Title: Ceramides and glycosphingolipids in human cord-blood-derived Th17 cells (scrambled-knockdown control)

CD4+ T cells from human umbilical cord blood were activated with anti-CD3 and anti-CD28 and polarized toward the IL-17-producing Th17 lineage with IL-6, IL-1β and TGF-β1 in serum-free medium. These cells received a scrambled control knockdown, serving as the comparison for silencing of serine palmitoyltransferase (SPTLC1-3), the enzyme that catalyses the first step of de novo sphingolipid synthesis. A targeted mass spectrometry panel quantified ceramides and their mono- and dihexosylated forms, such as glucosylceramides and lactosylceramides.

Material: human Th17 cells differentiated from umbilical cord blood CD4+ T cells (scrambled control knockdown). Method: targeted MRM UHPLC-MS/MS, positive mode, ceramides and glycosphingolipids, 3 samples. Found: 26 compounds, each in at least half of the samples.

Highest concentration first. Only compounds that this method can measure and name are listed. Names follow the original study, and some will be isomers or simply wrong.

Rank,Compound
1,HexCer 18:1;O2/16:0
2,HexCer 18:1;O2/24:1
3,HexCer 18:1;O2/22:0
4,HexCer 18:1;O2/24:0
5,Hex2Cer 18:1;O2/16:0
6,Cer 18:1;O2/16:0
7,HexCer 18:1;O2/20:0
8,Cer 18:1;O2/22:0
9,Cer 18:1;O2/24:0
10,Hex2Cer 18:1;O2/20:0
11,HexCer 18:1;O2/18:0
12,Hex2Cer 18:1;O2/14:0
13,HexCer 18:1;O2/18:1
14,Cer 18:1;O2/18:1
15,Cer 18:1;O2/24:1
16,Cer 18:1;O2/18:0
17,Cer 18:1;O2/26:1
18,Cer 18:1;O2/20:0
19,HexCer 18:1;O2/23:0
20,Cer 18:1;O2/14:0
21,Hex2Cer 18:1;O2/18:0
22,Cer 18:1;O2/26:0
23,HexCer 18:1;O2/12:0
24,Hex2Cer 18:1;O2/12:0
25,Cer 18:1;O2/25:0
26,Cer 18:1;O2/12:0

Hexosylceramides exceed the matching free ceramides at every major chain length, with palmitoyl (16:0) and nervonoyl (24:1) species most prominent. The panel cannot tell glucose from galactose in the hexosyl head group. Sphingomyelins and other sphingolipid classes were not measured.